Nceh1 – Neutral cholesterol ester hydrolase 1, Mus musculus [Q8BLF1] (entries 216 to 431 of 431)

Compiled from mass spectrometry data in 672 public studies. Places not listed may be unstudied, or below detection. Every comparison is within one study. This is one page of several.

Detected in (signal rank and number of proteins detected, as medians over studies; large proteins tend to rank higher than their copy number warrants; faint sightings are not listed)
cardiac outflow tract	#3000 of 6200 (1 study)
colon	#2500 of 4400 (8 studies, middle half 2100 to 3000)
liver sinusoidal endothelial cells	#3100 of 6500 (1 study)
embryonic fibroblasts	#3100 of 6500 (16 studies, middle half 2500 to 3800)
hematopoietic progenitor cells	#3200 of 6600 (1 study)
calvarial osteoblasts	#2700 of 4800 (1 study)
mIMCD-3 cells	#2700 of 4700 (1 study)
muscle-tendon junction	#2300 of 3400 (1 study)
ML-1 cells	#3300 of 7000 (1 study)
subcutaneous white adipose tissue	#3300 of 7100 (2 studies, 2900 to 3800)
naive CD4+ T cells	#2400 of 3500 (2 studies, 2100 to 2600)
small intestine	#3400 of 6900 (1 study)
blood basophils	#2500 of 3700 (1 study)
paw skin	#3400 of 6900 (2 studies, 3200 to 3700)
blastocyst	#2900 of 5100 (2 studies, 2100 to 3700)
E0771 cells	#3200 of 6000 (1 study)
embryonic stem cells	#3200 of 5700 (14 studies, middle half 3100 to 3300)
CGR8 cells	#3200 of 6000 (1 study)
naive CD8+ T cells	#2900 of 4700 (2 studies, 2300 to 3500)
NSC-34 cells	#3400 of 6300 (1 study)
AML cells	#3200 of 5600 (1 study)
MEF cells	#3100 of 5100 (1 study)
BMA3.1A7 cells	#3200 of 5500 (1 study)
pancreatic cancer organoids	#3200 of 5100 (1 study)
MH22a cells	#3600 of 6300 (1 study)
Ba/F3 cells	#3400 of 5300 (2 studies, 2900 to 3900)
Th2 cells	#4000 of 7200 (2 studies, 3000 to 4900)
Hoxb8 progenitor cells	#3300 of 4800 (1 study)
bone marrow inflammatory monocytes	#3900 of 6700 (1 study)
small cell lung cancer cells	#3700 of 5700 (1 study)
small intestine epithelium	#3400 of 4900 (1 study)
gonadal adipose tissue	#3900 of 6400 (1 study)
spermatogonia	#3700 of 5900 (2 studies, 3000 to 4500)
testis	#4600 of 8400 (3 studies, 3400 to 4800)
adipose tissue	#4100 of 6500 (1 study)
gastruloids	#3800 of 5500 (1 study)
Th17 cells	#4100 of 6000 (1 study)
pluripotent stem cells	#4400 of 7000 (1 study)
spermatocytes	#4500 of 7000 (1 study)
blood progenitor cells	#5000 of 8300 (1 study)

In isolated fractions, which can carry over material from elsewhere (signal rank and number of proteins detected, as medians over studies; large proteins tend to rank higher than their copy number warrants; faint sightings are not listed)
bone marrow-derived macrophages, phagosomes	#110 of 2100 (1 study)
lung, extracellular vesicles	#140 of 2600 (1 study)
kidney, integral membranes	#160 of 1700 (1 study)
placenta, extracellular vesicles	#140 of 1200 (1 study)
bone marrow, membranes	#410 of 8500 (1 study)
brain, extracellular vesicles	#200 of 1700 (4 studies, 160 to 360)
J774 macrophages, light membranes	#270 of 3100 (1 study)
heart, membranes	#320 of 3800 (2 studies, 180 to 450)
bone marrow-derived dendritic cells, phagosomes	#250 of 2300 (1 study)
lung, integral membranes	#280 of 2200 (1 study)
hippocampus, autophagic vesicles	#290 of 1800 (1 study)
kidney tubular epithelial cells, mitochondria	#250 of 1400 (1 study)
heart, integral membranes	#240 of 1100 (1 study)
cerebral cortex, synaptosomes	#580 of 6400 (2 studies, 540 to 620)
kidney, extracted fraction	#360 of 2300 (1 study)
heart, mitochondria	#270 of 1300 (3 studies, 220 to 400)
inferior colliculus, synaptosome-enriched P2 fraction	#530 of 4700 (1 study)
forebrain, integral membranes	#360 of 1900 (1 study)
frontal cortex, synaptosomes	#440 of 2800 (1 study)
GT1-7 cells, light organelle pellet	#500 of 3500 (1 study)
hippocampus, synaptosomes	#590 of 4800 (5 studies, 510 to 1200)
heart left ventricle, soluble fraction	#550 of 3800 (1 study)
spleen, integral membranes	#420 of 2200 (1 study)
brain, membranes	#590 of 3900 (3 studies, 490 to 780)
brain, mitochondria	#410 of 1900 (1 study)
cerebral cortex, synaptoneurosomes	#930 of 8600 (1 study)
cerebral cortex, cytosol	#970 of 8200 (1 study)
heart, decellularized extracellular matrix	#550 of 2600 (1 study)
GT1-7 cells, mitochondria	#650 of 3400 (1 study)
intestine, integral membranes	#480 of 1900 (1 study)
hippocampus, P2 membrane fraction	#650 of 2900 (1 study)
brain, synaptic vesicles	#700 of 3100 (1 study)
brain, nucleus	#700 of 3100 (1 study)
prefrontal cortex, synaptic membranes	#700 of 3100 (1 study)
brain, synaptoneurosomes	#830 of 4300 (1 study)
retina outer nuclear layer, outer nuclear layer	#730 of 3200 (1 study)
brain microvessels, microvascular fragments	#1200 of 9100 (1 study)
hippocampus, FACS-sorted mossy fiber synaptosomes	#640 of 2400 (1 study)
small intestinal epithelial cells, membranes	#1100 of 6400 (1 study)
tail tendon, soluble fraction	#690 of 2600 (1 study)
hippocampus, cytosol	#1200 of 7800 (1 study)
gastrocnemius muscle, soluble fraction	#950 of 4300 (1 study)
striatum, synaptic membranes	#790 of 3000 (1 study)
mesothelial cells, membranes	#1200 of 6000 (1 study)
hippocampus, synaptic membranes	#830 of 2900 (1 study)
cortical neuron soma, soma	#1300 of 5800 (1 study)
liver, cytoplasm	#1400 of 6600 (1 study)
gonadal white adipocytes, culture medium	#1500 of 6900 (1 study)
C2C12 cells, cytoplasm	#1500 of 6900 (1 study)
striatum, synaptosomes	#1700 of 7800 (1 study)
cortical neuron neurites, neurites	#1300 of 4500 (1 study)

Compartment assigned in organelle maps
endoplasmic reticulum and golgi apparatus	E14TG2a cells

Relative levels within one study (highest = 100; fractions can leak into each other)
1-cell embryo 100, metaphase II oocytes 100, 2-cell embryo 98, 4-cell embryo 98, down to blastocyst 18
kidney 100, brain 61, liver 45
kidney 100, lung 83, spleen 4, thymus 1
4-cell embryo 100, MII oocytes 90, late 2-cell embryo 89, late 1-cell embryo 85, down to blastocyst 24
cultured microglia 100, BV-2 cells 22, microglia 3
kidney 100, brain 59, liver 46
heart 100, brain 94, lung 78, kidney 51, down to small intestine 10
dorsal root ganglion 100, dorsal spinal cord 59, sciatic nerve 36, paw skin 16
fractions of 4T1 cells: motile vesicles 100, blebbisomes 87, 2800 g pellet 72, large extracellular vesicles 31, down to small extracellular vesicles 5

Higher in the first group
high-fat diet vs normal chow diet — aorta arch of adult male Ldlr-/- mice — 7× (n=5)
high-fat diet vs regular chow diet, 6 months — aorta of Ldlr-deficient mice — quantified only in HFD 6 months (n=4)
quizartinib (24 h) vs untreated — mouse Ba/F3 cells expressing FLT3-ITD with the insertion in the juxtamembrane domain — 1.5× (n=4)
quizartinib (24 h) vs untreated — mouse Ba/F3 cells expressing FLT3-ITD with the insertion in the tyrosine kinase domain — 1.8× (n=4)
Compound 27 Elovl1 inhibitor (5 days) vs vehicle — cytoplasmic fraction of bone marrow cells from INR leukemic mice co-cultured with bone marrow endothelial cells — 3.4× (n=3)
Compound 27 Elovl1 inhibitor (7 days) vs vehicle — membrane fraction of bone marrow cells from INR leukemic mice co-cultured with bone marrow endothelial cells — 2.1× (n=3)
4 weeks vs 1 week of age — brain of C57BL/6J mice — 1.9× (n=9)
germline Ucp1 knockout vs wild type — brown adipose tissue of adult mice — 3.6× (n=8)
high-fat diet vs normal chow diet — interscapular brown adipose tissue of mice — 3× (n=4)
CD3/CD28 activation for 24 h vs non-stimulated, empty vector — primary CD4+ T cells from mice transduced with an empty vector — 1.6× (n=4)
CD3/CD28 activation for 48 h vs non-stimulated, empty vector — primary CD4+ T cells from mice transduced with an empty vector — 2.1× (n=4)
2i + LIF medium vs serum + LIF medium — 46C mouse embryonic stem cells — 1.6× (n=2)
8 weeks high-fat diet vs 8 weeks regular chow — epididymal visceral white adipose tissue of mice — 16× (n=5)
4 weeks high-fat diet then 4 weeks chow vs 8 weeks regular chow — epididymal visceral white adipose tissue of mice — 14× (n=5)
Elp3 knockout vs control, both DMSO — mouse EPP2 pancreatic cancer cells with doxycycline-induced Cas9 — 1.8× (n=5)
Ctu1 knockout vs control, both with 50 nM rapamycin — mouse EPP2 pancreatic cancer cells with doxycycline-induced Cas9 — 2.4× (n=5)
Elp3 knockout vs control, both with 50 nM rapamycin — mouse EPP2 pancreatic cancer cells with doxycycline-induced Cas9 — 2.3× (n=5)
50 nM rapamycin (40 h) vs DMSO in Ctu1 knockout cells — mouse EPP2 pancreatic cancer cells with doxycycline-induced Cas9 — 1.7× (n=5)
day 4 neutrophils vs day 0 progenitors, control cells — neutrophils differentiated from mouse Hoxb8 cells for 4 days vs mouse Hoxb8 cell-derived progenitors, before differentiation — 5.6× (n=3)
Mycobacterium tuberculosis infection (MOI 5, 24 h) vs uninfected — J774.2 mouse macrophage cells — 1.6× (n=3)
4 weeks vs 1 week of age — kidney of C57BL/6J mice — 3.1× (n=10)
Slc33a1 knockout with empty vector vs Slc33a1 cDNA add-back — Slc33a1 knockout KPK mouse lung cancer cells — 1.3× (n=3)
DEN-induced tumor vs saline-treated liver — mitochondria isolated from liver of adult C3H/HeJ mice — 2.5× (n=8)
DEN-induced tumor vs nontumor tissue of DEN-treated mice — mitochondria isolated from liver of adult C3H/HeJ mice — 5.2× (n=9)
IMT vs vehicle, both on a high-fat diet — liver tissue of adult male C57BL/6N mice on a high-fat diet — 1.6× (n=3)
high-fat diet alternating with ketogenic diet vs high-fat diet alone — liver of adult male C57BL/6J mice — 1.8× (n=2)
high-fat diet vs regular chow diet, 6 months — liver of Ldlr-deficient mice — 4.1× (n=6)
hepatocyte-specific Atg7 knockout vs control — cytoplasmic fraction of livers from 3-month-old C57BL/6 mice — 1.8×
fast food-mimicking diet vs low-fat diet, both at 22 °C for 24 weeks — liver of adult male mice — 1.7× (n=6)
IgE, IL-4 and IL-33 vs untreated — cultured primary mouse mast cells — 1.6× (n=4)
day 21 vs day 7 of osteogenic differentiation — matrix vesicles isolated from extracellular matrix of MC3T3-E1 mouse osteoblast cultures — 1.5× (n=3)
tirapazamine-resistant subline (kept in 5 µM tirapazamine) vs parental line — mouse MH22a hepatoma cells — 1.6× (n=3)
APP NL-G-F knock-in vs wild type, 6 months old — CD11b-positive microglia isolated from cerebrum of mice — 3.9× (n=3)
APP NL-G-F knock-in vs wild type, 12 months old — CD11b-positive microglia isolated from cerebrum of mice — 5.1× (n=3)
Cln3Δex7/8 homozygous vs control, at 12 months of age — acutely isolated (CD11b MACS) microglia from mice — 1.6× (n=4)
valinomycin vs vehicle — mouse NIH-3T3 fibroblasts — 2.8× (n=3)
Erk1 R84H vs wild-type Erk1, day 3 — NIH3T3 mouse fibroblast stable clones expressing human Erk1 — 1.6× (n=3)
postnatal day 5 vs day 2 — oocytes isolated from mouse ovaries — 11× (n=6)
postnatal day 15 vs day 10 — oocytes isolated from mouse ovaries — 1.5× (n=6)
beta-cell Vps41 knockout vs floxed control — pancreatic islets of female mice — 1.5× (n=3)
voluntary wheel running vs sedentary, female mice at ZT16 — quadriceps muscle of young mice — 1.8× (n=3)
zygotene vs leptotene spermatocytes — sorted male germ cells from mouse testis — 1.5× (n=3)
4 weeks vs 1 week of age — spleen of C57BL/6J mice — 2.5× (n=10)
hypoxia vs normoxia, wild type — murine T cells — 1.8× (n=4)
human aromatase overexpression (AROM+) vs wild type — testis of 11-month-old male mice — 3.5× (n=3)
high-fat diet vs control diet — visceral white adipose tissue of adult male C57BL/6 mice — 4.3× (n=6)

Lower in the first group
8-cell embryo vs 4-cell embryo — mouse oocytes and preimplantation embryos — 1.6× (n=3)
activated vs naive — primary B cells from mouse lymph nodes — 1.6× (n=3)
anti-CD40 (40 h) vs naive — B cells purified from lymph nodes of adult C57BL/6 mice — 1.9× (n=3)
anti-CD40 + IL-4 (40 h) vs naive — B cells purified from lymph nodes of adult C57BL/6 mice — 1.6× (n=3)
anti-IgM (40 h) vs naive — B cells purified from lymph nodes of adult C57BL/6 mice — 3.4× (n=3)
anti-IgM + anti-CD40 (40 h) vs naive — B cells purified from lymph nodes of adult C57BL/6 mice — 3.4× (n=3); this study has 2 more such comparisons
blastocyst vs full-grown oocyte — blastocysts from C57BL/6J female x PWK/PhJ male mice, cultured in vitro from 8-cell embryos vs full-grown oocytes of C57BL/6J female mice — 5.4× (n=2)
PGN4.9 nanoadjuvant vs no nanoadjuvant, in IL-4-polarised macrophages — bone marrow-derived macrophages from C57BL/6 mice differentiated in culture with M-CSF — 1.6× (n=3)
Acly shRNA knockdown vs control — mouse C3H10T1/2 cells — 1.7× (n=3)
CD3/CD28 stimulation for 48 h vs not stimulated, Foxk1 knockout — CD8+ T cells from wild-type mice — 2.7× (n=4)
epithelial Dhps deletion vs floxed control, both infected with Citrobacter rodentium — isolated colonic epithelial cells of mice — 1.9× (n=3)
wild-type C. rodentium-attached cells (6 dpi) vs uninfected — EpCAM+ colonic epithelial cells sorted from distal colon of C57BL/6 mice — 1.8× (n=3)
CRM12 C. rodentium-attached cells (6 dpi) vs uninfected — EpCAM+ colonic epithelial cells sorted from distal colon of C57BL/6 mice — 1.6× (n=3)
24 h of epiblast-like cell induction vs untreated — mouse embryonic stem cells (E14TG2a) differentiated towards epiblast-like cells — 1.9× (n=4)
48 h of epiblast-like cell induction vs untreated — mouse embryonic stem cells (E14TG2a) differentiated towards epiblast-like cells — 3× (n=4)
72 h of epiblast-like cell induction vs untreated — mouse embryonic stem cells (E14TG2a) differentiated towards epiblast-like cells — 2.8× (n=4)
serum/LIF steady state vs 2iL ground state — mouse E14Tg2a embryonic stem cells — 2× (n=3)
120 h vs 0 h — mouse embryonic stem cell-derived gastruloids — 1.6× (n=3)
Rbm20 P635L knock-in vs wild type — NP-40 soluble fraction of left ventricles of 14-17 week old mice — 1.4× (n=6)
Kdm5b knockout pool vs wild type, both with 50 mM ethanol for 24 h — immortalized adult-derived mouse microglial (IMG) cells — 1.6× (n=3)
LPS (6 h) vs untreated — immortalized mouse macrophages (wild type) — 2.1× (n=3)
LPS (24 h) vs untreated — immortalized mouse macrophages (wild type) — 1.7× (n=3)
LPS (6 h) vs untreated, in MARCKS knockout cells — immortalized mouse macrophages with CRISPR MARCKS knockout — 1.8× (n=3)
LPS (24 h) vs untreated, in MARCKS knockout cells — immortalized mouse macrophages with CRISPR MARCKS knockout — 1.5× (n=3)
high-fat diet-induced obesity vs chow-fed control — inguinal white adipose tissue of adult male C57BL/6J mice — 2.3× (n=5)
wild-type Citrobacter rodentium infection vs uninfected — intestinal epithelial cells isolated from the colon of mice — 1.5× (n=2)
differentiated enterocyte-like state (Wnt inhibition with IWP-2) vs crypt-like state (Wnt stimulation with CHIR99021) — mini-gut organoids grown from mouse Lgr5+ intestinal stem cells in Matrigel — 1.9× (n=3)
differentiated (Wnt inhibition, IWP-2) vs crypt-like (Wnt stimulation, CHIR99021) — mini-gut organoids grown in Matrigel from mouse Lgr5+ intestinal stem cells — 1.9× (n=3)
unilateral ureteral obstruction vs sham operation — kidney of adult mice — 2.1× (n=5)
AML1-ETO-driven vs MLL-AF9-driven leukemia — leukemia stem cell-enriched GFP+Kit+ bone marrow cells from mice transplanted with LSK cells transduced with an oncogene — 2× (n=4)
4 weeks vs 1 week of age — liver of C57BL/6J mice — 1.9× (n=10)
hepatocyte Tsc1 knockout vs wild type — livers of adult female mice after 24 h fasting — 1.3× (n=4)
hepatocyte Tsc1 knockout with RagA GTP vs wild type — livers of adult female mice after 24 h fasting — 1.9× (n=4)
long-acting glucagon analogue vs vehicle, chow diet — liver of mice — 1.7× (n=4)
Neisseria OMVs (50 µg/mL, 24 h) vs PBS — mouse macrophages in culture — 1.5× (n=3)
lean-mouse adipocyte EVs (ultracentrifugation) vs vehicle — SILAC heavy-labelled mouse MIN6 insulinoma cells — 1.5× (n=4)
4F mini-oocytes (day 21) vs in vivo fully grown oocytes — oocyte-like cells (mini-oocytes) induced in culture from mouse embryonic stem cells vs fully grown oocytes collected from ovaries of mice — 2.3× (n=3)
8F mini-oocytes (day 21) vs in vivo fully grown oocytes — oocyte-like cells (mini-oocytes) induced in culture from mouse embryonic stem cells vs fully grown oocytes collected from ovaries of mice — 2.2× (n=3)
monocytic MDSC vs TAM — purified monocytic myeloid-derived suppressor cells differentiated ex vivo from bone marrow of C57BL/6 mice vs ex vivo differentiated bone marrow-derived myeloid cells of C57BL/6 mice cultured in B16F0-MCSF conditioned medium — 4.5× (n=3)
valinomycin with oleic acid vs valinomycin alone — mouse NIH-3T3 fibroblasts — 3.2× (n=3)
homozygous R349P desmin knock-in vs wild type, type IIa fibers — laser-microdissected type IIa fibers of soleus and tibialis anterior muscle from mice — 2.1× (n=3)
smooth muscle-specific LRP1 knockout vs wild type — superior mesenteric artery of 14-week-old mice — 1.8× (n=4)

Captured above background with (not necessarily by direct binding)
astrocyte TurboID endfoot pull-down vs tdTomato control pull-down, both PBS-injected — streptavidin pull-downs of biotinylated proteins from isolated cortical blood vessels of adult mice with astrocyte-specific AAV expression — 2.1× (n=3)
astrocyte TurboID endfoot pull-down vs tdTomato control pull-down, both LPS-injected — streptavidin pull-downs of biotinylated proteins from isolated cortical blood vessels of adult mice with astrocyte-specific AAV expression — 2.7× (n=3)
10 µM sterculic acid vs vehicle, no LPS — streptavidin pull-downs of biotin-tetrazine clicked proteins from mouse DC2.4 dendritic cells — 2.6× (n=3)
10 µM sterculic acid vs vehicle, both after 100 ng/mL LPS for 24 h — streptavidin pull-downs of biotin-tetrazine clicked proteins from mouse DC2.4 dendritic cells — 2.4× (n=3)
hydroxylamine-treated vs no-hydroxylamine control, untreated cells — acyl-biotin exchange pull-downs from immortalized mouse bone marrow-derived macrophages — 4.2× (n=3)
hydroxylamine-treated vs no-hydroxylamine control, LPS-stimulated cells — acyl-biotin exchange pull-downs from immortalized mouse bone marrow-derived macrophages — 4.4× (n=3)
B2 SINE 5' fragment RNA pull-down vs biotin-only pull-down — sciatic nerve axoplasm of mice, pulled down with biotinylated RNA — 3.1× (n=3)
B2 SINE 3' fragment RNA pull-down vs biotin-only pull-down — sciatic nerve axoplasm of mice, pulled down with biotinylated RNA — 2.4× (n=3)

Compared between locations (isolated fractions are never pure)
MoVes vs small EVs — extracellular vesicles from mouse 4T1 breast cancer cells — 24× higher (n=3)
MoVes vs large EVs — extracellular vesicles from mouse 4T1 breast cancer cells — 2.5× higher (n=3)
pericentric heterochromatin vs whole nuclei, brain — Mus musculus brain — 26× lower (n=3)
isolated brain endothelial cells vs full brain tissue — Mus musculus — 1.6× lower (n=4)
cTECs vs mTECs — Mus musculus — 1.3× lower (n=3)
dorsal spinal cord vs dorsal root ganglia — Mus musculus — 1.6× lower (n=6)
kidney vs brain — Mus musculus — 1.6× higher (n=2)
kidney vs brain — Mus musculus — 1.7× higher (n=2)
kidney vs liver, ZT4 — Mus musculus nuclear extract — 3.3× higher (n=3)
kidney vs liver, ZT7 — Mus musculus nuclear extract — 1.9× higher (n=3)
kidney vs liver, ZT10 — Mus musculus nuclear extract — 8.3× higher (n=3)
liver vs brain — Mus musculus — 1.4× lower (n=2)
lung vs liver — Mus musculus membranes — 8.2× higher (n=3)
sorted mast cells vs total peritoneal exudate cells — Mus musculus — 5× higher (n=6)
pDC vs cDC1 — Mus musculus — 3.8× higher (n=4)
pDC vs cDC2 — Mus musculus — 3.8× higher (n=4)
outer nuclear layer vs photoreceptor segments, in control mice — Mus musculus — 2.1× higher (n=6)
tendon vs central muscle — soleus muscle of mice, dissected into parts — 2.7× higher (n=4)
thymus vs spleen — Mus musculus — 5.8× lower (n=3)